LOC100193878 60S ribosomal protein L11-1 in Zea mays [A0A1D6FNK4]

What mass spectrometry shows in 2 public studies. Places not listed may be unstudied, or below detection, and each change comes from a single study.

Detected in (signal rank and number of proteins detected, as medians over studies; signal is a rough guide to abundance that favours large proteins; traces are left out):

root; #300 of 1000 (2 studies, 160 to 450)
leaf; #450 of 1400 (2 studies, 230 to 670)

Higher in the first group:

PEG osmotic stress vs control in tolerant line, in leaves of popcorn maize seedlings of the osmotic-tolerant inbred line 1824-2: 2.7x (n=3)
PEG osmotic stress vs control in sensitive line, in leaves of popcorn maize seedlings of the osmotic-sensitive inbred line 1877-3: 3.8x (n=3)